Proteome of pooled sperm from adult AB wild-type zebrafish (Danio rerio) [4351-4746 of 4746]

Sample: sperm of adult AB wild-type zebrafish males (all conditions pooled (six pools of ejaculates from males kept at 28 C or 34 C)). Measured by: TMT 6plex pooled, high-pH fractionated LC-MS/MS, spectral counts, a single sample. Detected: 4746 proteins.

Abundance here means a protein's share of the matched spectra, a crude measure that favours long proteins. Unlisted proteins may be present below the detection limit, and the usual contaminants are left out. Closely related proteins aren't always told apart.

rank,symbol,protein name,share (ppm)
4351,ik,IK cytokine,26
4352,rflna,"Family with sequence similarity 101, member A",26
4353,grna.2,Granulin 2,26
4354,gabpa,E4tf1-60 transcription factor,26
4355,ufsp2,Ufm1-specific protease 2,26
4356,ndnl2,Mage,26
4357,ebna1bp2,EBNA1 binding protein 2-like,26
4358,hacd3,Very-long-chain (3R)-3-hydroxyacyl-CoA dehydratase,26
4359,rnf113a,RING finger protein 113A,26
4360,sntb1,Beta-1-syntrophin,26
4361,tmem30b,Cell cycle control protein,26
4362,fabp6,Gastrotropin,26
4363,rpp40,Ribonuclease P 40 subunit like,26
4364,dhps,Deoxyhypusine synthase,26
4365,gpt2l,Alanine aminotransferase 2-like,26
4366,c8g,"Complement component 8, gamma polypeptide",26
4367,aida,"Axin interactor, dorsalization-associated protein",26
4368,calb2a,Calretinin,26
4369,apbb1ip,Amyloid beta A4 precursor protein-binding family B member 1-interacting protein,26
4370,gpn2,GPN-loop GTPase 2,26
4371,ankrd46,Ankyrin repeat domain-containing protein 46,26
4372,creld2,Cysteine-rich with EGF-like domain protein 2,26
4373,slc33a1,Acetyl-coenzyme A transporter 1,26
4374,trpm4b.2,"Transient receptor potential cation channel, subfamily M, member 4b, transient receptor potential cation channel, subfamily M, member 4b, tandem duplicate 2",26
4375,aar2,Protein AAR2 homolog,26
4376,fc46h12,Wu:fc46h12 precursor,26
4377,efr3a,Protein EFR3 homolog A isoform X1,26
4378,lrrfip1a,Uncharacterized protein YFR016C isoform X1,26
4379,rad51c,DNA repair protein RAD51 homolog 3,26
4380,dock9b,Dedicator of cytokinesis protein 9 isoform X1,26
4381,ptprea,Receptor-type tyrosine-protein phosphatase epsilon isoform X1,26
4382,mfsd8l1,Major facilitator superfamily domain-containing protein 8-like,26
4383,LOC557729,HIT domain-containing protein,26
4384,dnajc1,DnaJ homolog subfamily C member 1 precursor,26
4385,mrps28,"28S ribosomal protein S28, mitochondrial",26
4386,elp5,Elongator complex protein 5,26
4387,g6pc3,Glucose-6-phosphatase 3,26
4388,spam1,Hyaluronidase,26
4389,mrps30,"39S ribosomal protein S30, mitochondrial",26
4390,si:dkey-29p10.4,E3 ubiquitin/ISG15 ligase TRIM25,26
4391,si:dkey-51e6.1,Si:dkey-51e6.1 protein,26
4392,sgk3,Serine/threonine-protein kinase Sgk3,26
4393,si:ch211-57m13.9,non-specific serine/threonine protein kinase,26
4394,itfg1,T-cell immunomodulatory protein isoform X2,26
4395,xpr1,Xenotropic and polytropic retrovirus receptor 1 homolog,26
4396,trappc1,Trafficking protein particle complex subunit,26
4397,LOC100148510,Uncharacterized protein LOC100148510 isoform X1,26
4398,LOC795897,Saxitoxin and tetrodotoxin-binding protein 2-like,26
4399,LOC100002544,Endonuclease domain-containing 1 protein-like,26
4400,wdr47a,WD repeat domain 47a,26
4401,LOC100334245,E3 ubiquitin-protein ligase pellino homolog 2-like,26
4402,plekha2,Pleckstrin homology domain-containing family A member 2,26
4403,kctd1,BTB/POZ domain-containing protein KCTD1 isoform X1,26
4404,LOC103912062,Integrase catalytic domain-containing protein,26
4405,sin3ab,Paired amphipathic helix protein Sin3a isoform X1,26
4406,prx,Periaxin isoform X1,26
4407,si:ch211-207d6.2,Sickle tail protein homolog isoform X1,26
4408,nudt3b,diphosphoinositol-polyphosphate diphosphatase,26
4409,usp8,ubiquitinyl hydrolase 1,26
4410,LOC100331378,1-phosphatidylinositol phosphodiesterase-like,26
4411,chtopa,Chromatin target of PRMT1 protein isoform X1,26
4412,gtf2h3,General transcription factor IIH subunit 3,26
4413,mrpl9,Large ribosomal subunit protein bL9m,26
4414,pofut1,GDP-fucose protein O-fucosyltransferase 1,26
4415,vmo1a,Vitelline membrane outer layer 1 homolog a,26
4416,nelfa,Negative elongation factor A,26
4417,rpap1,RNA polymerase II-associated protein 1,26
4418,gmeb2,Glucocorticoid modulatory element-binding protein 2,26
4419,rnaseh2c,Ribonuclease H2 subunit C,26
4420,gbp2,Guanylate-binding protein 1,26
4421,triap1,TP53-regulated inhibitor of apoptosis 1,26
4422,tubgcp3,Gamma-tubulin complex component 3 isoform X1,26
4423,mtrf1l,Mitochondrial translational release factor 1-like,26
4424,bag5,BAG family molecular chaperone regulator 5,26
4425,im:7138535,Im:7138535,26
4426,dag1,Dystroglycan 1,26
4427,dusp12,protein-tyrosine-phosphatase,26
4428,si:ch211-122f10.4,Carboxypeptidase,26
4429,sycp1,Synaptonemal complex protein 1,26
4430,zgc:63882,Multiple myeloma tumor-associated protein 2,26
4431,aifm2,Ferroptosis suppressor protein 1,26
4432,mylkb,Myosin light chain kinase b,26
4433,eif2b5,Translation initiation factor eIF2B subunit epsilon,26
4434,gfod1,Glucose-fructose oxidoreductase domain-containing protein 1,26
4435,ankrd39,Ankyrin repeat domain 39,26
4436,nectin1b,Nectin 1b,26
4437,sypa,Synaptophysin,26
4438,dclre1b,5' exonuclease Apollo,26
4439,tmem160,Transmembrane protein 160,26
4440,ugt1b1,UDP-glucuronosyltransferase,26
4441,pign,GPI ethanolamine phosphate transferase 1,26
4442,cenpx,Centromere protein X,26
4443,cpda,Carboxypeptidase D,26
4444,gpam,"Glycerol-3-phosphate acyltransferase 1, mitochondrial",26
4445,fdx1,Adrenodoxin,26
4446,mpzl1l,Myelin protein zero-like 1 like,26
4447,LOC100005008,"Arf-GAP with Rho-GAP domain, ANK repeat and PH domain-containing protein 1-like",26
4448,smg8,Nonsense-mediated mRNA decay factor SMG8,26
4449,ifit10,Interferon-induced protein with tetratricopeptide repeats,26
4450,pigg,GPI ethanolamine phosphate transferase 2,26
4451,cenpl,Centromere protein L,26
4452,si:ch211-265g22.3,procollagen-proline 4-dioxygenase,26
4453,olah,oleoyl-[acyl-carrier-protein] hydrolase,26
4454,pikfyve,1-phosphatidylinositol-3-phosphate 5-kinase,26
4455,card19,Caspase recruitment domain-containing protein 19 isoform X1,26
4456,fam114a1,Protein NOXP20 isoform X1,26
4457,tbc1d10aa,TBC1 domain family member 10A,26
4458,LOC101882555,Butyrophilin-like protein 8 isoform X1,26
4459,pard3aa,Partitioning defective 3 homolog,26
4460,caska,Peripheral plasma membrane protein CASK isoform X1,26
4461,cabz01076234.2,Butyrophilin subfamily 2 member A2-like isoform X1,26
4462,zgc:158445,Uncharacterized protein LOC798069,26
4463,slc25a14,Brain mitochondrial carrier protein 1 isoform X1,26
4464,LOC101884968,Regulator of microtubule dynamics protein 2,26
4465,LOC100333227,"Carnitine O-palmitoyltransferase 1, liver isoform-like",26
4466,LOC103909792,HECT-type E3 ubiquitin transferase,26
4467,eps15l1b,Epidermal growth factor receptor substrate 15-like 1 isoform X1,26
4468,acsl6,Arachidonate--CoA ligase,26
4469,atp11c,Phospholipid-transporting ATPase,26
4470,syne1b,Nesprin-1 isoform X1,26
4471,limd2,LIM domain-containing protein 2 isoform X1,26
4472,si:dkey-78a14.5,arylamine N-acetyltransferase,26
4473,dyrk1ab,Dual specificity tyrosine-phosphorylation-regulated kinase 1A,26
4474,LOC101883708,Uncharacterized protein LOC101883708,26
4475,otud7b,ubiquitinyl hydrolase 1,26
4476,actl6a,Actin-like protein 6A isoform X1,26
4477,ncoa5,Nuclear receptor coactivator 5 isoform X1,26
4478,parp142.2,Poly [ADP-ribose] polymerase,26
4479,eps8l1b,Epidermal growth factor receptor kinase substrate 8-like protein 1 isoform X1,26
4480,abraxas2,BRISC complex subunit abraxas 2,26
4481,pebp4,Phosphatidylethanolamine-binding protein 4,26
4482,cbln14,Cerebellin 14 precursor,26
4483,stx3b,Syntaxin-3 isoform X1,26
4484,LOC101885863,Ankyrin repeat and SAM domain-containing protein 1A-like,26
4485,gbe1b,"1,4-alpha-glucan branching enzyme",26
4486,rabl2,Rab-like protein 2B isoform X1,26
4487,utrn,Utrophin,26
4488,LOC101883703,Cytosolic phospholipase A2 zeta-like,26
4489,sh2d4a,SH2 domain-containing protein 4A isoform X1,26
4490,gpcpd1,Glycerophosphocholine phosphodiesterase GPCPD1 isoform X1,26
4491,ate1,Arginyl-tRNA--protein transferase 1,26
4492,sytl4,Synaptotagmin-like 4,26
4493,LOC571431,receptor protein-tyrosine kinase,26
4494,ctdspl3,"CTD (carboxy-terminal domain, RNA polymerase II, polypeptide A) small phosphatase-like 3",26
4495,phf11,PHD finger protein 11,26
4496,si:dkey-97a13.6,RNA helicase,26
4497,zc3h7bb,Zinc finger CCCH domain-containing protein 7B,26
4498,pimr197,non-specific serine/threonine protein kinase,26
4499,si:ch211-271b14.1,Zgc:152816,26
4500,sesn2,Sestrin 2,26
4501,acap1,"Arf-GAP with coiled-coil, ANK repeat and PH domain-containing protein",26
4502,esrp1,Epithelial splicing regulatory protein 1,26
4503,luc7l3,Luc7-like protein 3 isoform 1,26
4504,si:ch211-22i13.2,Si:ch211-22i13.2,26
4505,atg9a,Autophagy-related protein 9,26
4506,fhod1,FH1/FH2 domain-containing protein 1 isoform X1,26
4507,hdac11,Histone deacetylase 11 isoform X1,26
4508,LOC101884438,inositol-polyphosphate 5-phosphatase,26
4509,akap9,A-kinase anchor protein 9,26
4510,nek9,non-specific serine/threonine protein kinase,26
4511,itgb7,Integrin beta,26
4512,LOC101883470,F-actin-uncapping protein LRRC16A-like,26
4513,cdc42bpab,non-specific serine/threonine protein kinase,26
4514,si:dkey-85k7.10,Endonuclease domain-containing 1 protein-like,26
4515,tmt1a.3,Methyltransferase-like protein 7A,26
4516,mon2,Protein MON2 homolog,26
4517,clpxa,"ATP-dependent Clp protease ATP-binding subunit clpX-like, mitochondrial isoform X1",26
4518,elac1,Zinc phosphodiesterase ELAC protein 1 isoform X1,26
4519,ank1a,"Ankyrin 1, erythrocytic a isoform X1",26
4520,si:dkey-11f4.16,Lymphocyte function-associated antigen 3 isoform X1,26
4521,sirt6,protein acetyllysine N-acetyltransferase,26
4522,LOC103911894,WD repeat-containing protein 49-like,26
4523,szt2,Protein SZT2,26
4524,cep68,Centrosomal protein of 68 kDa isoform X1,26
4525,si:dkey-11o15.4,C-type mannose receptor 2-like,26
4526,atpaf2,ATP synthase mitochondrial F1 complex assembly factor 2,26
4527,iqca1,IQ and AAA domain-containing protein 1 isoform X1,26
4528,gna13a,Gna13a protein,26
4529,rab18b,Ras-related protein Rab-18-B,26
4530,rhogb,Ras homolog family member Gb,26
4531,epb41a,Protein 4.1,26
4532,rock2b,non-specific serine/threonine protein kinase,26
4533,si:ch211-250g4.3,Nesprin-1 isoform X1,26
4534,ankrd44,Ankyrin repeat domain 44,26
4535,serpinh1b,Serpin H1,26
4536,ap1m2,AP-1 complex subunit mu-2 isoform X1,26
4537,alox5b.2,"Arachidonate 5-lipoxygenase b, tandem duplicate 2",26
4538,sec31a,Protein transport protein Sec31A,26
4539,prkcba,Protein kinase C,26
4540,snx9a,Sorting nexin,26
4541,aldh9a1b,4-trimethylaminobutyraldehyde dehydrogenase B,26
4542,casp20,"Caspase 20, apoptosis-related cysteine peptidase",26
4543,rps8b,40S ribosomal protein S8,26
4544,papss1,3'-phosphoadenosine 5'-phosphosulfate synthase 1,26
4545,clip2,CAP-GLY domain-containing linker protein 2,26
4546,map2k1,Dual specificity mitogen-activated protein kinase kinase 1,26
4547,eif4a1b,Eukaryotic initiation factor 4A-I,26
4548,pygma,"Alpha-1,4 glucan phosphorylase",26
4549,ehd3,EH domain-containing protein 3,26
4550,ddx17,RNA helicase,26
4551,puf60a,Poly(U)-binding-splicing factor PUF60 isoform X1,26
4552,eif3eb,Eukaryotic translation initiation factor 3 subunit E-B,26
4553,prkacab,cAMP-dependent protein kinase catalytic subunit alpha,26
4554,myo5aa,Unconventional myosin-Va isoform X11,26
4555,ddx39b,Spliceosome RNA helicase DDX39B,26
4556,LOC103910188,GTPase IMAP family member 8-like,26
4557,CH73-131E21.2,LUC7 domain-containing protein,26
4558,mapre2,Microtubule-associated protein RP/EB family member 2,26
4559,plxnb2b,Plexin B2b short isoform,26
4560,pitpnbl,"Phosphatidylinositol transfer protein, beta,-like",26
4561,ifi44a8,Interferon-induced protein 44 isoform X1,26
4562,tgm1,Protein-glutamine gamma-glutamyltransferase K,26
4563,map1aa,Microtubule-associated protein 1A isoform X1,26
4564,rabgef1,Rab5 GDP/GTP exchange factor isoform X1,26
4565,tg,Thyroglobulin,26
4566,si:ch211-147g22.5,Aminopeptidase,26
4567,fhip1aa,Family with sequence similarity 160 member A1a,26
4568,add3a,Adducin 3 (gamma) a,26
4569,sirt3,"NAD-dependent protein deacetylase sirtuin-3, mitochondrial isoform X1",26
4570,gnptg,N-acetylglucosamine-1-phosphotransferase subunit gamma precursor,26
4571,pde12,"2',5'-phosphodiesterase 12",26
4572,paox1,Amine oxidase,26
4573,itpkcb,Kinase,26
4574,nop2,NOP2 nucleolar protein homolog (yeast),26
4575,si:ch73-234b20.5,Si:ch73-234b20.5,26
4576,odr4,Protein odr-4 homolog,26
4577,sec24a,Protein transport protein Sec24A isoform X1,26
4578,si:ch211-26b3.2,RPA-related protein RADX,26
4579,zanl,Zonadhesin isoform X1,26
4580,vps52,Vacuolar protein sorting-associated protein 52 homolog,26
4581,dglucy,D-glutamate cyclase,26
4582,git1,ARF GTPase-activating protein GIT1 isoform X1,26
4583,cpne2,Copine II,26
4584,dpysl4,Dihydropyrimidinase-related protein 4 isoform X1,26
4585,LOC110440028,Nephrocystin-4-like,26
4586,cdc42l2,Cell division cycle 42 like 2 isoform X1,26
4587,casp10,"Caspase 10, apoptosis-related cysteine peptidase",26
4588,mapk13,Mitogen-activated protein kinase 13,26
4589,src,Proto-oncogene tyrosine-protein kinase Src,26
4590,ranbp3b,Ran-binding protein 3,26
4591,gnsb,N-acetylglucosamine-6-sulfatase,26
4592,LOC100536187,Coiled-coil domain-containing protein 134,26
4593,nsun6,Methyltransferase NSUN6 isoform X1,26
4594,fnbp1l,Formin-binding protein 1-like,26
4595,tgm5l,"Transglutaminase 5,-like",26
4596,naga,Alpha-galactosidase,26
4597,si:dkeyp-20g2.3,Coiled-coil alpha-helical rod protein 1,26
4598,ccndbp1,Cyclin-D1-binding protein 1 homolog,26
4599,mindy1,Ubiquitin carboxyl-terminal hydrolase MINDY-1,26
4600,hdac12,Histone deacetylase 12,26
4601,rnd3a,Rho-related GTP-binding protein RhoE,26
4602,tmco1,Calcium load-activated calcium channel,26
4603,cenpn,Centromere protein N,26
4604,kpna2,Importin subunit alpha,26
4605,nop56,Nucleolar protein 56,26
4606,cpsf3,Cleavage and polyadenylation specificity factor 3,26
4607,exosc8,Ribosomal RNA-processing protein 43,26
4608,sf3b6,Splicing factor 3B,26
4609,ap1s1,AP complex subunit sigma,26
4610,cpsf6,Cleavage and polyadenylation specificity factor subunit 6,26
4611,tesca,Calcineurin B homologous protein 3,26
4612,ralbp1,RalA-binding protein 1,26
4613,tescb,Calcineurin B homologous protein 3,26
4614,cbr4,Carbonyl reductase family member 4,26
4615,ppp1r2,"Protein phosphatase 1, regulatory (inhibitor) subunit 2",26
4616,pdcl3,Phosducin-like protein 3,26
4617,ube2z,Ubiquitin-conjugating enzyme E2 Z,26
4618,igsf3l,Zgc:91849,26
4619,pltp,Phospholipid transfer protein,26
4620,mmachc,Cyanocobalamin reductase / alkylcobalamin dealkylase,26
4621,lypla1,Acyl-protein thioesterase 1,26
4622,sncga,Gamma-synuclein,26
4623,tmem35a,Novel acetylcholine receptor chaperone,26
4624,npm3,"Nucleophosmin/nucleoplasmin, 3",26
4625,dpp7,Dipeptidyl peptidase 2 precursor,26
4626,mgme1,Mitochondrial genome maintenance exonuclease 1,26
4627,coq8a,"Atypical kinase COQ8A, mitochondrial",26
4628,usb1,U6 snRNA phosphodiesterase 1,26
4629,mtmr9,Myotubularin-related protein 9,26
4630,med23,Mediator of RNA polymerase II transcription subunit 23,26
4631,cope,Coatomer subunit epsilon,26
4632,ptp4a2b,Protein tyrosine phosphatase 4A2b,26
4633,fip1l1,Pre-mRNA 3'-end-processing factor FIP1,26
4634,flad1,FAD synthase,26
4635,nhp2,H/ACA ribonucleoprotein complex subunit 2-like protein,26
4636,cnot6a,poly(A)-specific ribonuclease,26
4637,bud31,Protein BUD31 homolog,26
4638,tspy,Testis-specific protein Y-linked,26
4639,irak4,Interleukin-1 receptor-associated kinase 4,26
4640,nfkbiab,NF-kappa-B inhibitor alpha,26
4641,fuca1.1,Alpha-L-fucosidase,26
4642,nudt1,Oxidized purine nucleoside triphosphate hydrolase,26
4643,pwp1,PWP1 homolog (S. cerevisiae),26
4644,fam3c,Protein FAM3C,26
4645,cenpm,Centromere protein M,26
4646,caprin1b,Caprin-1,26
4647,ythdf1,YTH domain-containing family protein,26
4648,zgc:55781,UPF0415 protein C7orf25 homolog,26
4649,dcn,Decorin,26
4650,strip1,Striatin-interacting protein 1 homolog,26
4651,tax1bp3,Tax1-binding protein 3,26
4652,lima1a,Cytoskeleton-associated LIM domain protein,26
4653,mt-nd1,NADH-ubiquinone oxidoreductase chain 1,26
4654,dhx16,RNA helicase,26
4655,washc5,WASH complex subunit 5,26
4656,prpf19,Pre-mRNA-processing factor 19,26
4657,mmp2,72 kDa type IV collagenase,26
4658,ilk,Integrin-linked protein kinase,26
4659,rps29,Small ribosomal subunit protein uS14,26
4660,setd3,Actin-histidine N-methyltransferase,26
4661,zgpat,Zinc finger CCCH-type with G patch domain-containing protein,26
4662,eif2d,Eukaryotic translation initiation factor 2D,26
4663,p2rx1,P2X purinoceptor,26
4664,acox3,Acyl-coenzyme A oxidase,26
4665,mospd1,Motile sperm domain-containing 1,26
4666,naa35,"N-alpha-acetyltransferase 35, NatC auxiliary subunit",26
4667,atf1,Activating transcription factor 1,26
4668,cers5,Ceramide synthase 5,26
4669,polr3f,DNA-directed RNA polymerase III subunit RPC6,26
4670,rtraf,"RNA transcription, translation and transport factor protein",26
4671,prpf4bb,Serine/threonine-protein kinase PRP4 homolog,26
4672,commd10,COMM domain-containing protein 10,26
4673,nsdhl,NAD(P) dependent steroid dehydrogenase-like,26
4674,si:dkeyp-55f12.3,Si:dkeyp-55f12.3,26
4675,perp,p53 apoptosis effector related to PMP-22,26
4676,wrap73,WD repeat-containing protein WRAP73,26
4677,enpep,Aminopeptidase,26
4678,slc7a8a,Large neutral amino acids transporter small subunit 2,26
4679,mtmr14,Myotubularin-related protein 14,26
4680,smc5,Structural maintenance of chromosomes protein 5,26
4681,iqce,IQ domain-containing protein E isoform X1,26
4682,nktr,peptidylprolyl isomerase,26
4683,zc2hc1c,Zinc finger C2HC domain-containing protein 1C,26
4684,cd44a,CD44 antigen,26
4685,slc25a51b,Solute carrier family 25 member 51-like,26
4686,fuz,Fuzzy planar cell polarity protein,26
4687,cdc42ep4b,CDC42 effector protein (Rho GTPase-binding) 4b,26
4688,nbeal2,Neurobeachin-like protein 2,26
4689,unkl,E3 ubiquitin-protein ligase UNKL isoform X1,26
4690,fbxw10,CMT1A duplicated region transcript 1 protein,26
4691,tmed3,Transmembrane emp24 domain-containing protein 3 precursor,26
4692,iqck,IQ domain-containing protein K,26
4693,nudt19,Acyl-coenzyme A diphosphatase NUDT19,26
4694,si:ch211-284e20.8,Fetuin-B precursor,26
4695,serpina10a,Protein Z-dependent protease inhibitor precursor,26
4696,pmvk,Phosphomevalonate kinase,26
4697,dhrs13b.2,Uncharacterized protein LOC559844,26
4698,dph2,2-(3-amino-3-carboxypropyl)histidine synthase subunit 2,26
4699,p33monox,Putative monooxygenase p33MONOX,26
4700,prpf3,U4/U6 small nuclear ribonucleoprotein Prp3,26
4701,zgc:165507,Monocarboxylate transporter 2,26
4702,cbln13,Cerebellin 13,26
4703,ift70a,Intraflagellar transport protein 70A,26
4704,faah,Fatty acid amide hydrolase,26
4705,ncalda,Neurocalcin-delta A,26
4706,ap1g2,AP-1 complex subunit gamma,26
4707,mgst1.2,Microsomal glutathione S-transferase 1,26
4708,srgap2,SLIT-ROBO Rho GTPase-activating protein 2,26
4709,si:dkey-12j5.1,Probable assembly chaperone of rpl4,26
4710,acot11a,Acyl-CoA thioesterase 11a,26
4711,ctbs,"Chitobiase, di-N-acetyl",26
4712,rabep2,Rab GTPase-binding effector protein 2,26
4713,cep20,Fgfr1op N-terminal like,26
4714,ttc27,Tetratricopeptide repeat protein 27,26
4715,shroom3,Protein Shroom3,26
4716,tle3b,Transducin-like enhancer protein 3-B,26
4717,kat7a,K(lysine) acetyltransferase 7A,26
4718,med17,Mediator of RNA polymerase II transcription subunit 17,26
4719,abhd12,Lysophosphatidylserine lipase ABHD12,26
4720,lipt1,"Lipoyltransferase 1, mitochondrial",26
4721,ubxn10,UBX domain-containing protein 10,26
4722,dpcd,Protein DPCD,26
4723,trim108,Novel protein similar to vertebrate tripartite motif (TRIM) family,26
4724,cbln10,Zgc:136272,26
4725,inppl1a,"Phosphatidylinositol 3,4,5-trisphosphate 5-phosphatase 2A",26
4726,fcho2,F-BAR domain only protein 2,26
4727,nudcd1,NudC domain-containing protein 1,26
4728,si:dkey-122a22.2,Si:dkey-122a22.2,26
4729,hace1,E3 ubiquitin-protein ligase HACE1,26
4730,egln1b,hypoxia-inducible factor-proline dioxygenase,26
4731,upf3b,Regulator of nonsense transcripts 3B,26
4732,usp40,Ubiquitin carboxyl-terminal hydrolase 40,26
4733,prss59,Serine protease 16,26
4734,dtd1,D-aminoacyl-tRNA deacylase 1,26
4735,phactr4a,Phosphatase and actin regulator 4A,26
4736,nat16l,"N-acetyltransferase 16,-like",26
4737,pals2a,"Membrane protein, palmitoylated 6a (MAGUK p55 subfamily member 6)",26
4738,hnrnpa0a,Heterogeneous nuclear ribonucleoprotein A0,26
4739,ttbk2b,Tau tubulin kinase 2b,26
4740,si:dkey-40c11.2,Drebrin isoform X1,26
4741,kdsr,3-dehydrosphinganine reductase,26
4742,im:7160392,Uncharacterized protein LOC553299,26
4743,nsmaf,Neutral sphingomyelinase (N-SMase) activation-associated factor,26
4744,leng9,Leukocyte receptor cluster (LRC) member 9,26
4745,trim25l,E3 ubiquitin/ISG15 ligase TRIM25 isoform X1,26
4746,shpk,Sedoheptulokinase,26